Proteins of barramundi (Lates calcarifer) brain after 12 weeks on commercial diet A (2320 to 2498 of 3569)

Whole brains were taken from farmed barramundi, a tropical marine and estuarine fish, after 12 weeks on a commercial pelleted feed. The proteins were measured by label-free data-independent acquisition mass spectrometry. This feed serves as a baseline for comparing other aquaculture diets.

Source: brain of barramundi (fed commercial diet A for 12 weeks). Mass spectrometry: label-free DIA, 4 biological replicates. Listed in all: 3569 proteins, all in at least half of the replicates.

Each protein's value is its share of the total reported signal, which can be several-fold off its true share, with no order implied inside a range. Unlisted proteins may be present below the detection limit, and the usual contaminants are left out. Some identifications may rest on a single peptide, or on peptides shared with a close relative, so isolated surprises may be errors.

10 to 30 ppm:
gene or accession	protein id	description
A0A4W6BIE8	A0A4W6BIE8	D-glutamate cyclase
A0A4W6BU73	A0A4W6BU73	Luteinizing hormone subunit beta
A0A4W6C2V2	A0A4W6C2V2	UPAR/Ly6 domain-containing protein
A0A4W6C3E0	A0A4W6C3E0	Uncharacterized protein
A0A4W6C674	A0A4W6C674	NFU1 iron-sulfur cluster scaffold homolog, mitochondrial
A0A4W6CBC1	A0A4W6CBC1	Calcium-transporting ATPase (EC 7.2.2.10)
A0A4W6CC08	A0A4W6CC08	Si:ch73-22o12.1
A0A4W6CKT0	A0A4W6CKT0	Ig-like domain-containing protein
A0A4W6CMA5	A0A4W6CMA5	Family with sequence similarity 49 member Ba
A0A4W6CQF7	A0A4W6CQF7	SET nuclear proto-oncogene
A0A4W6CXM9	A0A4W6CXM9	Pyruvate kinase (EC 2.7.1.40)
A0A4W6DE24	A0A4W6DE24	peptide-methionine (S)-S-oxide reductase (EC 1.8.4.11) (Peptide-methionine (S)-S-oxide reductase) (Protein-methionine-S-oxide reductase)
A0A4W6DJG3	A0A4W6DJG3	SEC14 and spectrin domains 1
A0A4W6DNT9	A0A4W6DNT9	NACHT domain-containing protein
A0A4W6DQL5	A0A4W6DQL5	Myosin motor domain-containing protein
A0A4W6E5Y8	A0A4W6E5Y8	Si:ch211-165b10.3
A0A4W6EMH9	A0A4W6EMH9	Ig-like domain-containing protein
A0A4W6EQE6	A0A4W6EQE6	LIM domain binding 3b
A0A4W6F0I5	A0A4W6F0I5	J domain-containing protein
A0A4W6F485	A0A4W6F485	Microtubule-associated protein
A0A4W6F7L8	A0A4W6F7L8	Uncharacterized protein
A0A4W6FQH6	A0A4W6FQH6	Cullin 7
A0A4W6FZ23	A0A4W6FZ23	RRM domain-containing protein
A0A4W6G3A9	A0A4W6G3A9	Rho GTPase activating protein 32a
A0A4W6G749	A0A4W6G749	Si:ch211-255p10.4
ABCB8	A0A4W6C856	Mitochondrial potassium channel ATP-binding subunit (ATP-binding cassette sub-family B member 8, mitochondrial) (Mitochondrial sulfonylurea-receptor)
ACOX1	A0A4W6EXY8	Acyl-coenzyme A oxidase
ACTL6A	A0A4W6FGS9	Actin-like 6A (Actin-like protein 6A)
ADAP2	A0A4W6FQZ8	Arf-GAP with dual PH domain-containing protein 2 (ArfGAP with dual PH domains 2)
ADSL	A0A4W6D577	Adenylosuccinate lyase (ASL) (EC 4.3.2.2) (Adenylosuccinase)
AGO1	A0A4W6BYF8	Argonaute RISC component 1
AIMP2	A0A4W6DUE8	Aminoacyl tRNA synthase complex-interacting multifunctional protein 2 (Multisynthase complex auxiliary component p38) (Protein JTV-1)
AP1M1	A0A4W6EFJ6	AP-1 complex subunit mu-1
APLP2	A0A4W6CDT0	Amyloid beta (A4) precursor-like protein 2
ARHGEF10L	A0A4W6EBF5	Rho guanine nucleotide exchange factor 10 like (Rho guanine nucleotide exchange factor 10-like protein isoform X1)
ARHGEF7	A0A4W6CR18	Rho guanine nucleotide exchange factor (GEF) 7a
ARMC1	A0A4W6DRN4	Armadillo repeat-containing protein 1
ARRB1	A0A4W6D2X1	Beta-arrestin-1 (Arrestin beta-1)
ASPHD2	A0A4W6F101	Aspartate beta-hydroxylase domain containing 2 (Aspartate beta-hydroxylase domain-containing protein 2)
AVL9	A0A4W6G3X0	AVL9 homolog (S. cerevisiase)
bag6	A0A4W6BPW3	BCL2-associated athanogene 6
BCKDK	A0A4W6BIY9	Protein-serine/threonine kinase (EC 2.7.11.-)
BPNT1	A0A4W6EH87	3'(2'),5'-bisphosphate nucleotidase 1
C1orf52	A0A4W6FMM4	Chromosome 1 open reading frame 52 (UPF0690 protein C1orf52 homolog)
c1s.2	A0A4W6CU82	Complement C1s subcomponent
CACHD1	A0A4W6D9X2	Cache domain containing 1 (VWFA and cache domain-containing protein 1)
CACNB3	A0A4W6ES73	Calcium channel, voltage-dependent, beta 3a (Voltage-dependent L-type calcium channel subunit beta-3a isoform X1)
CAPG	A0A4W6CUV4	Capping protein (actin filament), gelsolin-like b
CAPN1	A0A4W6D9L1	Calpain-1 catalytic subunit (EC 3.4.22.52) (Calcium-activated neutral proteinase 1) (Calpain mu-type) (Calpain-1 large subunit) (Micromolar-calpain)
CBX3	A0A4W6EA65	Chromobox homolog 3a (HP1 gamma homolog, Drosophila) (Chromobox protein homolog 3a isoform X2)
CCDC88A	A0A4W6F6M7	Coiled-coil domain containing 88A
CDC42EP4	A0A4W6E313	CDC42 effector protein 4
CDK14	A0A4W6ERQ1	Cyclin-dependent kinase 14 (EC 2.7.11.22) (Cell division protein kinase 14)
CKAP5	A0A4W6F1H2	Cytoskeleton associated protein 5
clip1b	A0A4W6DDD5	CAP-Gly domain-containing linker protein 1 isoform X1
CLPTM1	A0A4W6CMN7	CLPTM1 regulator of GABA type A receptor forward trafficking (Lipid scramblase CLPTM1)
cnbpa	A0A4W6ESY6	CCHC-type zinc finger, nucleic acid binding protein a
cntn3b	A0A4W6FWG0	Contactin 3b
COPE	A0A4W6FRY8	Coatomer subunit epsilon
CPNE4	A0A4W6DR80	Copine 4
CUL5	A0A4W6FZ22	Cullin-5
CYFIP1	A0A4W6DYF1	Cytoplasmic FMR1-interacting protein
DAD1	A0A4W6CUJ3	Dolichyl-diphosphooligosaccharide--protein glycosyltransferase subunit DAD1 (Oligosaccharyl transferase subunit DAD1)
dclk2a	A0A4W6ESG8	non-specific serine/threonine protein kinase (EC 2.7.11.1)
DDAH1	A0A4W6FNR0	Dimethylarginine dimethylaminohydrolase 1
dlg1b	A0A4W6BIG4	Discs large MAGUK scaffold protein 1a
DPP9	A0A4W6FC43	dipeptidyl-peptidase IV (EC 3.4.14.5)
EDF1	A0A4W6CJY0	Endothelial differentiation-related factor 1
eef1da	A0A4W6BT81	Eukaryotic translation elongation factor 1 delta a (guanine nucleotide exchange protein)
EHD2	A0A4W6CJF4	EH domain containing 2 (EH domain-containing protein 2b isoform X2)
eif4e1c	A0A4W6C5E1	Eukaryotic translation initiation factor 4E family member 1c
EIF4G3	A0A4W6DAS7	Eukaryotic translation initiation factor 4 gamma 3
EMC1	A0A4W6G5T8	ER membrane protein complex subunit 1
ENPP6	A0A4W6D8Y0	glycerophosphocholine cholinephosphodiesterase
ERLIN2	A0A4W6E5P3	ER lipid raft associated 2
EVL	A0A4W6F5G1	Ena/VASP-like protein (Ena/vasodilator-stimulated phosphoprotein-like)
EXOC5	A0A4W6F2Q0	Exocyst complex component 5 (Exocyst complex component Sec10)
F10	A0A4W6FTA8	coagulation factor Xa (EC 3.4.21.6)
FAAH2	A0A4W6D2H1	Fatty acid amide hydrolase 2b (Fatty-acid amide hydrolase 2-B)
GABBR1	A0A4W6BV40	Gamma-aminobutyric acid type B receptor subunit 1
GALK2	A0A4W6CZ70	Galactokinase 2
GART	A0A4W6DIG1	Trifunctional purine biosynthetic protein adenosine-3
gatd1	A0A4W6DXT3	Glutamine amidotransferase-like class 1 domain-containing protein 1
GCLC	A0A4W6DZN7	Glutamate--cysteine ligase (EC 6.3.2.2) (Gamma-ECS) (Gamma-glutamylcysteine synthetase)
GLT8D1	A0A4W6DIQ6	Glycosyltransferase 8 domain-containing protein 1
GPR158	A0A4W6DX86	G protein-coupled receptor 158
gprin3b	A0A4W6BQT1	G protein-regulated inducer of neurite outgrowth 3 (Si:dkeyp-123h10.2)
HECTD4	A0A4W6G4K7	HECT domain E3 ubiquitin protein ligase 4
HIBCH	A0A4W6FEK7	3-hydroxyisobutyryl-CoA hydrolase (HIB-CoA hydrolase) (HIBYL-CoA-H) (EC 3.1.2.4) (3-hydroxyisobutyryl-coenzyme A hydrolase)
higd2a	A0A4W6DBG6	HIG1 domain family member 2A, mitochondrial
HOMER1	A0A4W6GAF1	Homer protein homolog 1b isoform X2 (Homer scaffold protein 1b)
HSD17B7	A0A4W6FND0	Hydroxysteroid (17-beta) dehydrogenase 7 (Plasminogen activator inhibitor 1 RNA-binding protein isoform X2)
HTATIP2	A0A4W6EJ36	Oxidoreductase HTATIP2
ILF3	A0A4W6EDA7	Interleukin enhancer binding factor 3b
JAM3	A0A4W6DTS6	Junctional adhesion molecule 3b
LAMP1	A0A4W6D7X2	Lysosomal associated membrane protein 1 (Lysosome-associated membrane glycoprotein 1a)
LOC108873145	D4P8Q6	Growth/differentiation factor 8 (GDF-8) (Myostatin)
LOC108876496	A0A4W6CBE8	Emerin
LOC108876550	A0A4W6FEN7	Proliferation-associated 2G4, b (Proliferation-associated protein 2G4)
LOC108887526	A0A4W6FMW7	Cell division control protein 42 homolog (EC 3.6.5.2)
LOC108888462	A0A4W6FYP9	Guanine nucleotide-binding protein G(I)/G(S)/G(O) subunit gamma-13
LOC108889361	A0A4W6D700	Mitochondrial nucleoid factor 1 (Mitochondrial protein M19)
LOC108891589	A0A4W6E0Y6	Rap1 GTPase-activating protein 2 isoform X2
LOC108892842	A0A4W6F4C8	Sc:d189
LOC108893023	A0A4W6FYY3	Epithelial cell adhesion molecule (Tumor-associated calcium signal transducer 2 isoform X1)
LOC108894957	A0A4W6EE82	Ninjurin 2 (Ninjurin-2 isoform X3)
LOC108899795	A0A4W6EYX5	Histone H1
LOC108901141	A0A4W6DLT8	small monomeric GTPase (EC 3.6.5.2)
LRRC4B	A0A4W6BJZ3	Leucine rich repeat containing 4B (Leucine-rich repeat-containing protein 4B)
LRRC57	A0A4W6G6J8	Leucine rich repeat containing 57 (Leucine-rich repeat-containing protein 57)
mffa	A0A4W6E5F9	Mitochondrial fission factor
MOB1A	A0A4W6GA32	MOB kinase activator 1A
MYOM2	A0A4W6ETJ6	Myomesin 2a
ND4	A0A0G2USU7	NADH-ubiquinone oxidoreductase chain 4 (EC 7.1.1.2)
NDUFA4	A0A4W6CLC4	Cytochrome c oxidase subunit NDUFA4
NDUFB8	A0A4W6F632	NADH dehydrogenase [ubiquinone] 1 beta subcomplex subunit 8, mitochondrial (Complex I-ASHI) (NADH-ubiquinone oxidoreductase ASHI subunit)
NME3	A0A4W6BSV3	Nucleoside diphosphate kinase (EC 2.7.4.6)
NUP210	A0A4W6EM41	Nuclear pore membrane glycoprotein 210 isoform X2 (Nucleoporin 210)
oatx	A0A4W6E4D7	Organic anion transporter X (Solute carrier family 22 member 6 isoform X1)
OGDHL	A0A4W6E7N6	oxoglutarate dehydrogenase (succinyl-transferring) (EC 1.2.4.2)
OLFM1	A0A4W6F097	Olfactomedin 1a (Olfactomedin 1b isoform X1)
OSBP	A0A4W6EK81	Oxysterol-binding protein
OSBPL6	A0A4W6ECW8	Oxysterol-binding protein
pbxip1a	A0A4W6FDN6	Pre-B-cell leukemia homeobox interacting protein 1a (Pre-B-cell leukemia transcription factor-interacting protein 1 isoform X2)
PDPR	A0A4W6G316	Pyruvate dehydrogenase phosphatase regulatory subunit
PELO	A0A4W6CPW2	Protein pelota homolog
PGM3	A0A4W6EHT1	Phosphoacetylglucosamine mutase (PAGM) (EC 5.4.2.3) (Acetylglucosamine phosphomutase) (N-acetylglucosamine-phosphate mutase)
PGP	A0A4W6GAT0	Glycerol-3-phosphate phosphatase (EC 3.1.3.21) (EC 3.1.3.48) (Aspartate-based ubiquitous Mg(2+)-dependent phosphatase) (Phosphoglycolate phosphatase)
PIP5K1A	A0A4W6E1P5	Phosphatidylinositol-4-phosphate 5-kinase, type I, alpha, b
PLS3	A0A4W6FXR6	Plastin-3 (T-plastin)
PNPT1	A0A4W6F8V4	polyribonucleotide nucleotidyltransferase (EC 2.7.7.8) (Polynucleotide phosphorylase 1)
PPP1R9B	A0A4W6E6M9	Protein phosphatase 1 regulatory subunit 9B
ppp2r2aa	A0A4W6G6D9	Serine/threonine-protein phosphatase 2A 55 kDa regulatory subunit B
PPP2R5A	A0A4W6EZY0	Serine/threonine protein phosphatase 2A regulatory subunit
PRKRA	A0A4W6ED22	Interferon-inducible double-stranded RNA-dependent protein kinase activator A homolog isoform X1
PROC	A0A4W6CLJ3	Vitamin K-dependent protein C (EC 3.4.21.69) (Anticoagulant protein C) (Autoprothrombin IIA) (Blood coagulation factor XIV)
PSMD7	A0A4W6DQ59	Proteasome 26S subunit, non-ATPase 7
PSMG2	A0A4W6DZ33	Proteasome assembly chaperone 2
PTGR2	A0A4W6C191	Prostaglandin reductase 2 (EC 1.3.1.48) (15-oxoprostaglandin 13-reductase)
PTPRF	A0A4W6EWQ9	Receptor-type tyrosine-protein phosphatase F (EC 3.1.3.48)
RAB30	A0A4W6CCL1	RAB30, member RAS oncogene family (Ras-related protein Rab-30)
RABEP1	A0A4W6D6P4	Rabaptin, RAB GTPase binding effector protein 1
RABGAP1L	A0A4W6CMH2	RAB GTPase activating protein 1 like
rac2	A0A4W6CW13	Rac family small GTPase 2 (Ras-related C3 botulinum toxin substrate 2)
ranbp1	A0A4W6ELR3	RAN binding protein 1
RASGRF1	A0A4W6CDK1	Ras protein specific guanine nucleotide releasing factor 1
REEP2	A0A4W6CG63	Receptor expression-enhancing protein
RENBP	A0A4W6CXX6	N-acylglucosamine 2-epimerase (EC 5.1.3.8) (GlcNAc 2-epimerase) (N-acetyl-D-glucosamine 2-epimerase) (Renin-binding protein)
RIMS3	A0A4W6E8E9	Regulating synaptic membrane exocytosis 3 (Regulating synaptic membrane exocytosis protein 3)
RUVBL1	A0A4W6EN12	RuvB-like helicase (EC 3.6.4.12)
SARDH	A0A4W6C8M0	Sarcosine dehydrogenase
sat2a.1	A0A4W6CR38	Spermidine/spermine N1-acetyltransferase family member 2a, tandem duplicate 2 (Thialysine N-epsilon-acetyltransferase isoform X1)
SCG5	A0A4W6FUI5	Neuroendocrine protein 7B2
scinla	A0A4W6CYI8	Scinderin like a
SEPTIN10	A0A4W6F5G7	Septin
shbg	A0A4W6CUF5	Sex hormone-binding globulin
si:ch211-161h7.8	A0A4W6DL99	Si:ch211-161h7.8 (Thiosulfate:glutathione sulfurtransferase)
slc25a14	A0A4W6FKD9	Brain mitochondrial carrier protein 1 isoform X1 (Solute carrier family 25 member 14)
SNX1	A0A4W6CFS3	Sorting nexin 1a
SPART	A0A4W6DXN9	Spartin b (Spartin isoform X2)
SRGAP3	A0A4W6G063	SLIT-ROBO Rho GTPase activating protein 3
SRP72	A0A4W6BPY4	Signal recognition particle subunit SRP72
SRSF2	A0A4W6DV02	Serine/arginine-rich splicing factor 2 (Splicing component, 35 kDa) (Splicing factor SC35) (Splicing factor, arginine/serine-rich 2)
SSR4	A0A4W6ENY9	Translocon-associated protein subunit delta (Signal sequence receptor subunit delta)
STRN	A0A4W6CEF2	Striatin
TMED10	A0A4W6CZB5	Transmembrane emp24 domain-containing protein 10 (Transmembrane p24 trafficking protein 10)
TPH2	A0A4W6C6H8	Tryptophan 5-hydroxylase 2 (EC 1.14.16.4) (Tryptophan 5-monooxygenase 2)
TPP2	A0A4W6D9K9	Tripeptidyl-peptidase 2 (EC 3.4.14.10) (Tripeptidyl aminopeptidase)
TSPAN6	A0A4W6E843	Tetraspanin
TUBG1	A0A4W6CQG0	Tubulin gamma chain
UBA3	A0A4W6DF28	NEDD8-activating enzyme E1 catalytic subunit (EC 6.2.1.64)
UBA6	A0A4W6BIS4	Ubiquitin like modifier activating enzyme 6
UBE2K	A0A4W6C4B5	Ubiquitin-conjugating enzyme E2Ka (UBC1 homolog, yeast)
UGT1A1	A0A4W6CIG0	UDP-glucuronosyltransferase (EC 2.4.1.17)
UPP1	A0A4W6DQD2	Uridine phosphorylase (EC 2.4.2.3)
USP10	A0A4W6EF36	Ubiquitin carboxyl-terminal hydrolase (EC 3.4.19.12)
VPS16	A0A4W6G197	Vacuolar protein sorting-associated protein 16 homolog
VPS28	A0A4W6DTZ6	Vacuolar protein sorting-associated protein 28 homolog
WIPI1	A0A4W6DLS8	WD repeat domain, phosphoinositide interacting 1